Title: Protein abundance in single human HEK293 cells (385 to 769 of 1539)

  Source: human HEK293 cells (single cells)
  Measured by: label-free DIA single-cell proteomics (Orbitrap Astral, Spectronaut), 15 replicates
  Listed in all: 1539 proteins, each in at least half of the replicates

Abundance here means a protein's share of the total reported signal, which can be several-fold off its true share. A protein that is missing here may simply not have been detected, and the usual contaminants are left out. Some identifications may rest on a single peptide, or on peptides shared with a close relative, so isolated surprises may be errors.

Rank,Gene name,Protein name,Amount (%)
385,PSIP1,PC4 and SFRS1-interacting protein,0.039
386,VDAC3,Non-selective voltage-gated ion channel VDAC3,0.039
387,RAB5A,Ras-related protein Rab-5A,0.039
388,HSPH1,Heat shock protein 105 kDa,0.039
389,U2AF1,Splicing factor U2AF 35 kDa subunit,0.039
390,OLA1,Obg-like ATPase 1,0.039
391,VDAC1,Non-selective voltage-gated ion channel VDAC1,0.039
392,SUPT16H,FACT complex subunit SPT16,0.039
393,NUTF2,Nuclear transport factor 2,0.039
394,CBR1,Carbonyl reductase [NADPH] 1,0.038
395,ATP5F1C,"ATP synthase F(1) complex subunit gamma, mitochondrial",0.038
396,ATP1A1,Sodium/potassium-transporting ATPase subunit alpha-1,0.038
397,RPL36,Large ribosomal subunit protein eL36,0.038
398,PSMB1,Proteasome subunit beta type-1,0.038
399,TPT1,Translationally-controlled tumor protein,0.037
400,ACTN1,Alpha-actinin-1,0.037
401,SRSF11,Serine/arginine-rich splicing factor 11,0.037
402,PAFAH1B3,Platelet-activating factor acetylhydrolase IB subunit alpha1,0.037
403,PRDX5,"Peroxiredoxin-5, mitochondrial",0.037
404,MCM3,DNA replication licensing factor MCM3,0.037
405,OAT,"Ornithine aminotransferase, mitochondrial",0.037
406,LBR,Delta(14)-sterol reductase LBR,0.037
407,YWHAG,14-3-3 protein gamma,0.037
408,TPM2,Tropomyosin beta chain,0.036
409,ALDH18A1,Delta-1-pyrroline-5-carboxylate synthase,0.036
410,RPA1,Replication protein A 70 kDa DNA-binding subunit,0.036
411,AZGP1,Zinc-alpha-2-glycoprotein,0.036
412,PSMA5,Proteasome subunit alpha type-5,0.036
413,PTMS,Parathymosin,0.036
414,SNRPD1,Small nuclear ribonucleoprotein Sm D1,0.036
415,RUVBL2,RuvB-like 2,0.035
416,MCM6,DNA replication licensing factor MCM6,0.035
417,ARPC4,Actin-related protein 2/3 complex subunit 4,0.035
418,PRMT5,Protein arginine N-methyltransferase 5,0.035
419,MT-CO2,Cytochrome c oxidase subunit 2,0.035
420,PRKCSH,Glucosidase 2 subunit beta,0.035
421,TARS1,"Threonine--tRNA ligase 1, cytoplasmic",0.035
422,DNAJC8,DnaJ homolog subfamily C member 8,0.035
423,NAP1L4,Nucleosome assembly protein 1-like 4,0.035
424,PSMB2,Proteasome subunit beta type-2,0.035
425,EEF1A2,Elongation factor 1-alpha 2,0.034
426,BTF3,Transcription factor BTF3,0.034
427,LMNB1,Lamin-B1,0.034
428,RAP1B,Ras-related protein Rap-1b,0.034
429,PSMA3,Proteasome subunit alpha type-3,0.034
430,SARS1,"Serine--tRNA ligase, cytoplasmic",0.034
431,NUDT21,Cleavage and polyadenylation specificity factor subunit 5,0.034
432,PNP,Purine nucleoside phosphorylase,0.034
433,UBE2M,NEDD8-conjugating enzyme Ubc12,0.034
434,VCL,Vinculin,0.033
435,EIF2S1,Eukaryotic translation initiation factor 2 subunit 1,0.033
436,KDELR1,ER lumen protein-retaining receptor 1,0.033
437,ELOB,Elongin-B,0.033
438,CACYBP,Calcyclin-binding protein,0.033
439,EIF3H,Eukaryotic translation initiation factor 3 subunit H,0.033
440,DHX15,ATP-dependent RNA helicase DHX15,0.033
441,SNRPF,Small nuclear ribonucleoprotein F,0.033
442,PRPS1,Ribose-phosphate pyrophosphokinase 1,0.033
443,TOP1,DNA topoisomerase 1,0.033
444,PSMB4,Proteasome subunit beta type-4,0.033
445,ATP5MG,"ATP synthase F(0) complex subunit g, mitochondrial",0.032
446,RBBP4,Histone-binding protein RBBP4,0.032
447,PSMD12,26S proteasome non-ATPase regulatory subunit 12,0.032
448,BZW1,eIF5-mimic protein 2,0.032
449,IARS1,"Isoleucine--tRNA ligase, cytoplasmic",0.032
450,MYDGF,Myeloid-derived growth factor,0.032
451,DUT,"Deoxyuridine 5'-triphosphate nucleotidohydrolase, mitochondrial",0.032
452,NOLC1,Nucleolar and coiled-body phosphoprotein 1,0.032
453,ATP1B3,Sodium/potassium-transporting ATPase subunit beta-3,0.032
454,GART,Trifunctional purine biosynthetic protein adenosine-3,0.032
455,HSD17B10,3-hydroxyacyl-CoA dehydrogenase type-2,0.031
456,EIF2S2,Eukaryotic translation initiation factor 2 subunit 2,0.031
457,PSMA6,Proteasome subunit alpha type-6,0.031
458,TPPP3,Tubulin polymerization-promoting protein family member 3,0.031
459,EIF3C,Eukaryotic translation initiation factor 3 subunit C,0.031
460,KPNA2,Importin subunit alpha-1,0.031
461,PSMB7,Proteasome subunit beta type-7,0.031
462,PDCD5,Programmed cell death protein 5,0.031
463,PCMT1,Protein-L-isoaspartate(D-aspartate) O-methyltransferase,0.031
464,EIF3G,Eukaryotic translation initiation factor 3 subunit G,0.031
465,CAND1,Cullin-associated NEDD8-dissociated protein 1,0.031
466,NUDC,Nuclear migration protein nudC,0.031
467,PSMA2,Proteasome subunit alpha type-2,0.031
468,PSMC5,26S proteasome regulatory subunit 8,0.031
469,ANXA6,Annexin A6,0.031
470,CDK1,Cyclin-dependent kinase 1,0.03
471,FLNB,Filamin-B,0.03
472,PRKDC,DNA-dependent protein kinase catalytic subunit,0.03
473,MCM5,DNA replication licensing factor MCM5,0.03
474,DEK,Protein DEK,0.03
475,RAB11B,Ras-related protein Rab-11B,0.03
476,ACTN4,Alpha-actinin-4,0.03
477,ACAT1,"Acetyl-CoA acetyltransferase, mitochondrial",0.03
478,EWSR1,RNA-binding protein EWS,0.03
479,COX4I1,"Cytochrome c oxidase subunit 4 isoform 1, mitochondrial",0.029
480,ACTG1,"Actin, cytoplasmic 2",0.029
481,MAPRE3,Microtubule-associated protein RP/EB family member 3,0.029
482,SRSF6,Serine/arginine-rich splicing factor 6,0.029
483,NPEPPS,Puromycin-sensitive aminopeptidase,0.029
484,SF3B2,Splicing factor 3B subunit 2,0.029
485,HSD17B4,Peroxisomal multifunctional enzyme type 2,0.029
486,EIF3A,Eukaryotic translation initiation factor 3 subunit A,0.029
487,HDAC1,Histone deacetylase 1,0.029
488,RPL10,Large ribosomal subunit protein uL16,0.029
489,SSR1,Translocon-associated protein subunit alpha,0.029
490,ADSS2,Adenylosuccinate synthetase isozyme 2,0.029
491,STRAP,Serine-threonine kinase receptor-associated protein,0.029
492,EIF1,Eukaryotic translation initiation factor 1,0.029
493,EIF3E,Eukaryotic translation initiation factor 3 subunit E,0.028
494,CYB5R3,NADH-cytochrome b5 reductase 3,0.028
495,XPO1,Exportin-1,0.028
496,IPO7,Importin-7,0.028
497,BZW2,eIF5-mimic protein 1,0.028
498,PSMD10,26S proteasome non-ATPase regulatory subunit 10,0.028
499,LDHAL6B,L-lactate dehydrogenase A-like 6B,0.028
500,ATP5PO,"ATP synthase peripheral stalk subunit OSCP, mitochondrial",0.028
501,PPP2CA,Serine/threonine-protein phosphatase 2A catalytic subunit alpha isoform,0.028
502,AK2,"Adenylate kinase 2, mitochondrial",0.028
503,EIF3D,Eukaryotic translation initiation factor 3 subunit D,0.028
504,DDX1,ATP-dependent RNA helicase DDX1,0.028
505,DCTPP1,dCTP pyrophosphatase 1,0.028
506,ETF1,Eukaryotic peptide chain release factor subunit 1,0.028
507,SRRM2,Serine/arginine repetitive matrix protein 2,0.028
508,LMNB2,Lamin-B2,0.028
509,IGF2BP1,Insulin-like growth factor 2 mRNA-binding protein 1,0.028
510,TXNDC17,Thioredoxin domain-containing protein 17,0.028
511,CTPS1,CTP synthase 1,0.027
512,GMPS,GMP synthase [glutamine-hydrolyzing],0.027
513,ELOC,Elongin-C,0.027
514,DCXR,L-xylulose reductase,0.027
515,TMSB10,Thymosin beta-10,0.027
516,FEN1,Flap endonuclease 1,0.027
517,MCM2,DNA replication licensing factor MCM2,0.027
518,YARS1,"Tyrosine--tRNA ligase, cytoplasmic",0.027
519,UBE2I,SUMO-conjugating enzyme UBC9,0.027
520,NUDT5,ADP-sugar pyrophosphatase,0.027
521,SLC16A1,Monocarboxylate transporter 1,0.027
522,PUF60,Poly(U)-binding-splicing factor PUF60,0.027
523,AARS1,"Alanine--tRNA ligase, cytoplasmic",0.027
524,RPS21,Small ribosomal subunit protein eS21,0.026
525,MYL12B/MYL12A,Myosin regulatory light chain 12B,0.026
526,EIF3F,Eukaryotic translation initiation factor 3 subunit F,0.026
527,RAD23B,UV excision repair protein RAD23 homolog B,0.026
528,PYGL,"Glycogen phosphorylase, liver form",0.026
529,SKP1,S-phase kinase-associated protein 1,0.026
530,ADAR,Double-stranded RNA-specific adenosine deaminase,0.026
531,RPL32,Large ribosomal subunit protein eL32,0.026
532,PGK2,Phosphoglycerate kinase 2,0.026
533,EIF5,Eukaryotic translation initiation factor 5,0.026
534,NPM3,Nucleoplasmin-3,0.026
535,SNRPA,U1 small nuclear ribonucleoprotein A,0.026
536,SRSF10,Serine/arginine-rich splicing factor 10,0.026
537,SLK,STE20-like serine/threonine-protein kinase,0.025
538,PPP1CA,Serine/threonine-protein phosphatase PP1-alpha catalytic subunit,0.025
539,CYC1,"Cytochrome c1, heme protein, mitochondrial",0.025
540,VTA1,Vacuolar protein sorting-associated protein VTA1 homolog,0.025
541,S100A9,Protein S100-A9,0.025
542,SNRPA1,U2 small nuclear ribonucleoprotein A',0.025
543,CAPZB,F-actin-capping protein subunit beta,0.025
544,SLC3A2,Amino acid transporter heavy chain SLC3A2,0.025
545,NAA15,"N-alpha-acetyltransferase 15, NatA auxiliary subunit",0.025
546,OTUB1,Ubiquitin thioesterase OTUB1,0.025
547,TAGLN2,Transgelin-2,0.025
548,MAT2A,S-adenosylmethionine synthase isoform type-2,0.025
549,ABCE1,ATP-binding cassette sub-family E member 1,0.025
550,RCN1,Reticulocalbin-1,0.025
551,DNAJA1,DnaJ homolog subfamily A member 1,0.025
552,SNU13,NHP2-like protein 1,0.025
553,MARS1,"Methionine--tRNA ligase, cytoplasmic",0.025
554,RBM3,RNA-binding protein 3,0.025
555,WDR77,Methylosome protein WDR77,0.025
556,S100A11,Protein S100-A11,0.025
557,RPS29,Small ribosomal subunit protein uS14,0.024
558,SOD1,Superoxide dismutase [Cu-Zn],0.024
559,GARS1,Glycine--tRNA ligase,0.024
560,SLIRP,"SRA stem-loop-interacting RNA-binding protein, mitochondrial",0.024
561,RTCB,RNA-splicing ligase RtcB homolog,0.024
562,SF3B1,Splicing factor 3B subunit 1,0.024
563,API5,Apoptosis inhibitor 5,0.024
564,SSBP1,"Single-stranded DNA-binding protein, mitochondrial",0.024
565,UBQLN1,Ubiquilin-1,0.024
566,TIMM13,Mitochondrial import inner membrane translocase subunit Tim13,0.024
567,AHSA1,Activator of 90 kDa heat shock protein ATPase homolog 1,0.024
568,EIF2S3,Eukaryotic translation initiation factor 2 subunit 3,0.024
569,ATAD3A,ATPase family AAA domain-containing protein 3A,0.024
570,RPN2,Dolichyl-diphosphooligosaccharide--protein glycosyltransferase subunit 2,0.024
571,SLC25A11,Mitochondrial 2-oxoglutarate/malate carrier protein,0.024
572,MTPN,Myotrophin,0.024
573,FHL1,Four and a half LIM domains protein 1,0.024
574,CSDE1,Cold shock domain-containing protein E1,0.024
575,SF3A2,Splicing factor 3A subunit 2,0.024
576,RARS1,"Arginine--tRNA ligase, cytoplasmic",0.023
577,SNRNP200,U5 small nuclear ribonucleoprotein 200 kDa helicase,0.023
578,PSMB5,Proteasome subunit beta type-5,0.023
579,ETFB,Electron transfer flavoprotein subunit beta,0.023
580,PSMC3,26S proteasome regulatory subunit 6A,0.023
581,ERP29,Endoplasmic reticulum resident protein 29,0.023
582,CDC42,Cell division control protein 42 homolog,0.023
583,CNPY2,Protein canopy homolog 2,0.023
584,DDT,D-dopachrome decarboxylase,0.023
585,PSMD7,26S proteasome non-ATPase regulatory subunit 7,0.023
586,DBI,Acyl-CoA-binding protein,0.023
587,IMMT,MICOS complex subunit MIC60,0.023
588,CMPK1,UMP-CMP kinase,0.023
589,RTRAF,"RNA transcription, translation and transport factor protein",0.023
590,TMX1,Thioredoxin-related transmembrane protein 1,0.023
591,PABPC4,Polyadenylate-binding protein 4,0.023
592,PAFAH1B2,Platelet-activating factor acetylhydrolase IB subunit alpha2,0.023
593,PSAP,Prosaposin,0.023
594,TMEM33,Transmembrane protein 33,0.023
595,PSMD14,26S proteasome non-ATPase regulatory subunit 14,0.023
596,ADH5,Alcohol dehydrogenase class-3,0.023
597,SH3BGRL,Adapter SH3BGRL,0.023
598,CSNK2B,Casein kinase II subunit beta,0.023
599,EIF4G1,Eukaryotic translation initiation factor 4 gamma 1,0.023
600,CAPRIN1,Caprin-1,0.023
601,UQCR10,Cytochrome b-c1 complex subunit 9,0.023
602,ATP5F1D,"ATP synthase F(1) complex subunit delta, mitochondrial",0.022
603,FLNC,Filamin-C,0.022
604,ACTR1A,Alpha-centractin,0.022
605,DAD1,Dolichyl-diphosphooligosaccharide--protein glycosyltransferase subunit DAD1,0.022
606,DBN1,Drebrin,0.022
607,CIRBP,Cold-inducible RNA-binding protein,0.022
608,PSMB3,Proteasome subunit beta type-3,0.022
609,EPB41L2,Band 4.1-like protein 2,0.022
610,EIF1AY/EIF1AX,"Eukaryotic translation initiation factor 1A, Y-chromosomal",0.022
611,GSPT2,Eukaryotic peptide chain release factor GTP-binding subunit ERF3B,0.022
612,CAD,Multifunctional protein CAD,0.022
613,IQGAP1,Ras GTPase-activating-like protein IQGAP1,0.022
614,RPA3,Replication protein A 14 kDa subunit,0.022
615,PFDN6,Prefoldin subunit 6,0.022
616,RBM8A,RNA-binding protein 8A,0.022
617,PSMD3,26S proteasome non-ATPase regulatory subunit 3,0.022
618,ACP1,Low molecular weight phosphotyrosine protein phosphatase,0.022
619,ARF4,ADP-ribosylation factor 4,0.022
620,SF3A3,Splicing factor 3A subunit 3,0.022
621,BOLA2,BolA-like protein 2,0.022
622,NDUFA13,NADH dehydrogenase [ubiquinone] 1 alpha subcomplex subunit 13,0.021
623,SSR4,Translocon-associated protein subunit delta,0.021
624,TRA2A,Transformer-2 protein homolog alpha,0.021
625,SF1,Splicing factor 1,0.021
626,PSMD1,26S proteasome non-ATPase regulatory subunit 1,0.021
627,ATP5PD,"ATP synthase peripheral stalk subunit d, mitochondrial",0.021
628,PFDN1,Prefoldin subunit 1,0.021
629,ARL1,ADP-ribosylation factor-like protein 1,0.021
630,SEPTIN2,Septin-2,0.021
631,RBM14,RNA-binding protein 14,0.021
632,LAP3,Cytosol aminopeptidase,0.021
633,SRP14,Signal recognition particle 14 kDa protein,0.021
634,HDGFL3,Hepatoma-derived growth factor-related protein 3,0.021
635,PSMC1,26S proteasome regulatory subunit 4,0.021
636,SERPINH1,Serpin H1,0.021
637,GTF2I,General transcription factor II-I,0.021
638,PSMC4,26S proteasome regulatory subunit 6B,0.021
639,MYBBP1A,Myb-binding protein 1A,0.021
640,COPA,Coatomer subunit alpha,0.021
641,RPS15,Small ribosomal subunit protein uS19,0.021
642,UBE2L3,Ubiquitin-conjugating enzyme E2 L3,0.021
643,RAC3,Ras-related C3 botulinum toxin substrate 3,0.021
644,ATP5ME,"ATP synthase F(0) complex subunit e, mitochondrial",0.021
645,PSMD13,26S proteasome non-ATPase regulatory subunit 13,0.021
646,GCN1,Stalled ribosome sensor GCN1,0.02
647,HYOU1,Hypoxia up-regulated protein 1,0.02
648,SEPTIN11,Septin-11,0.02
649,PDHA1,"Pyruvate dehydrogenase E1 component subunit alpha, somatic form, mitochondrial",0.02
650,CHORDC1,Cysteine and histidine-rich domain-containing protein 1,0.02
651,SBDS,Ribosome maturation protein SBDS,0.02
652,NOC2L,Nucleolar complex protein 2 homolog,0.02
653,CBX3,Chromobox protein homolog 3,0.02
654,ACADM,"Medium-chain specific acyl-CoA dehydrogenase, mitochondrial",0.02
655,TARDBP,TAR DNA-binding protein 43,0.02
656,COPZ1,Coatomer subunit zeta-1,0.02
657,GSPT1,Eukaryotic peptide chain release factor GTP-binding subunit ERF3A,0.02
658,PSMC2,26S proteasome regulatory subunit 7,0.02
659,FDPS,Farnesyl pyrophosphate synthase,0.02
660,IDE,Insulin-degrading enzyme,0.02
661,MARCKS,Myristoylated alanine-rich C-kinase substrate,0.02
662,MCM4,DNA replication licensing factor MCM4,0.02
663,ECHS1,"Enoyl-CoA hydratase, mitochondrial",0.02
664,SCP2,Sterol carrier protein 2,0.02
665,PABPN1,Polyadenylate-binding protein 2,0.02
666,NOP2,28S rRNA (cytosine(4447)-C(5))-methyltransferase,0.02
667,AIFM1,"Apoptosis-inducing factor 1, mitochondrial",0.02
668,SCD,Stearoyl-CoA desaturase,0.02
669,ADD3,Gamma-adducin,0.02
670,HARS1,"Histidine--tRNA ligase, cytoplasmic",0.02
671,PDHB,"Pyruvate dehydrogenase E1 component subunit beta, mitochondrial",0.02
672,CTPS2,CTP synthase 2,0.02
673,HADHA,"Trifunctional enzyme subunit alpha, mitochondrial",0.02
674,RAB1A,Ras-related protein Rab-1A,0.02
675,RALY,RNA-binding protein Raly,0.019
676,ADSL,Adenylosuccinate lyase,0.019
677,LRPPRC,"Leucine-rich PPR motif-containing protein, mitochondrial",0.019
678,DYNC1H1,Cytoplasmic dynein 1 heavy chain 1,0.019
679,TOMM20,Mitochondrial import receptor subunit TOM20 homolog,0.019
680,LUC7L3,Luc7-like protein 3,0.019
681,PSMD6,26S proteasome non-ATPase regulatory subunit 6,0.019
682,TOMM5,Mitochondrial import receptor subunit TOM5 homolog,0.019
683,CDV3,Protein CDV3 homolog,0.019
684,RANGAP1,Ran GTPase-activating protein 1,0.019
685,VAT1,Synaptic vesicle membrane protein VAT-1 homolog,0.019
686,RNH1,Ribonuclease inhibitor,0.019
687,TSN,Translin,0.019
688,SAFB2,Scaffold attachment factor B2,0.019
689,GMFB,Glia maturation factor beta,0.019
690,NUP93,Nuclear pore complex protein Nup93,0.019
691,EPRS1,Bifunctional glutamate/proline--tRNA ligase,0.019
692,EIF3I,Eukaryotic translation initiation factor 3 subunit I,0.019
693,LARS1,"Leucine--tRNA ligase, cytoplasmic",0.019
694,CDKN2A,Cyclin-dependent kinase inhibitor 2A,0.019
695,GSTM3,Glutathione S-transferase Mu 3,0.019
696,NOP58,Nucleolar protein 58,0.019
697,TMED5,Transmembrane emp24 domain-containing protein 5,0.019
698,TPD52L2,Tumor protein D54,0.019
699,LSM8,U6 snRNA-associated Sm-like protein LSm8,0.019
700,LSM3,U6 snRNA-associated Sm-like protein LSm3,0.018
701,RTN3,Reticulon-3,0.018
702,EEF1E1,Eukaryotic translation elongation factor 1 epsilon-1,0.018
703,SEPTIN7,Septin-7,0.018
704,MSN,Moesin,0.018
705,NQO1,NAD(P)H dehydrogenase [quinone] 1,0.018
706,APEX1,DNA repair nuclease/redox regulator APEX1,0.018
707,VPS26A,Vacuolar protein sorting-associated protein 26A,0.018
708,ETFA,"Electron transfer flavoprotein subunit alpha, mitochondrial",0.018
709,NSF,Vesicle-fusing ATPase,0.018
710,SRSF9,Serine/arginine-rich splicing factor 9,0.018
711,STOML2,"Stomatin-like protein 2, mitochondrial",0.018
712,HDDC2,5'-deoxynucleotidase HDDC2,0.018
713,COPB1,Coatomer subunit beta,0.018
714,DDX18,ATP-dependent RNA helicase DDX18,0.018
715,UBAP2L,Ubiquitin-associated protein 2-like,0.018
716,ABCF1,ATP-binding cassette sub-family F member 1,0.018
717,YWHAH,14-3-3 protein eta,0.018
718,ACTR3,Actin-related protein 3,0.018
719,DYNLRB1,Dynein light chain roadblock-type 1,0.018
720,AIMP2,Aminoacyl tRNA synthase complex-interacting multifunctional protein 2,0.018
721,RBM39,RNA-binding protein 39,0.018
722,BRIX1,Ribosome biogenesis protein BRX1 homolog,0.018
723,CPNE3,Copine-3,0.018
724,EIF3K,Eukaryotic translation initiation factor 3 subunit K,0.018
725,PSMD11,26S proteasome non-ATPase regulatory subunit 11,0.018
726,CKMT1A,"Creatine kinase U-type, mitochondrial",0.018
727,DRG1,Developmentally-regulated GTP-binding protein 1,0.018
728,PSMD2,26S proteasome non-ATPase regulatory subunit 2,0.018
729,FLNA,Filamin-A,0.018
730,TTLL12,Tubulin--tyrosine ligase-like protein 12,0.018
731,NDUFB10,NADH dehydrogenase [ubiquinone] 1 beta subcomplex subunit 10,0.018
732,SRP9,Signal recognition particle 9 kDa protein,0.017
733,PSMD8,26S proteasome non-ATPase regulatory subunit 8,0.017
734,DNAJC7,DnaJ homolog subfamily C member 7,0.017
735,PPM1G,Protein phosphatase 1G,0.017
736,EIF4B,Eukaryotic translation initiation factor 4B,0.017
737,ECI1,"Enoyl-CoA delta isomerase 1, mitochondrial",0.017
738,SNW1,SNW domain-containing protein 1,0.017
739,ASNS,Asparagine synthetase [glutamine-hydrolyzing],0.017
740,CBS,Cystathionine beta-synthase,0.017
741,SEC61G,Protein transport protein Sec61 subunit gamma,0.017
742,TIMM8A,Mitochondrial import inner membrane translocase subunit Tim8 A,0.017
743,COPB2,Coatomer subunit beta',0.017
744,PFAS,Phosphoribosylformylglycinamidine synthase,0.017
745,DPY30,Protein dpy-30 homolog,0.017
746,EZR,Ezrin,0.017
747,ACAT2,"Acetyl-CoA acetyltransferase, cytosolic",0.017
748,ANXA11,Annexin A11,0.017
749,COPS3,COP9 signalosome complex subunit 3,0.017
750,GET3,ATPase GET3,0.017
751,PRPS2,Ribose-phosphate pyrophosphokinase 2,0.017
752,BLMH,Bleomycin hydrolase,0.017
753,SEC61A2,Protein transport protein Sec61 subunit alpha isoform 2,0.017
754,CSNK2A1,Casein kinase II subunit alpha,0.017
755,CCDC124,Coiled-coil domain-containing protein 124,0.017
756,JPT1,Jupiter microtubule associated homolog 1,0.017
757,RCN2,Reticulocalbin-2,0.017
758,CUTA,Protein CutA,0.016
759,PFKP,"ATP-dependent 6-phosphofructokinase, platelet type",0.016
760,CFL2,Cofilin-2,0.016
761,NAMPT,Nicotinamide phosphoribosyltransferase,0.016
762,EIF3M,Eukaryotic translation initiation factor 3 subunit M,0.016
763,DLST,"Dihydrolipoyllysine-residue succinyltransferase component of 2-oxoglutarate dehydrogenase complex, mitochondrial",0.016
764,UBE2K,Ubiquitin-conjugating enzyme E2 K,0.016
765,USP14,Ubiquitin carboxyl-terminal hydrolase 14,0.016
766,LTA4H,Leukotriene A-4 hydrolase,0.016
767,MTAP,S-methyl-5'-thioadenosine phosphorylase,0.016
768,IPO4,Importin-4,0.016
769,COX6C,Cytochrome c oxidase subunit 6C,0.016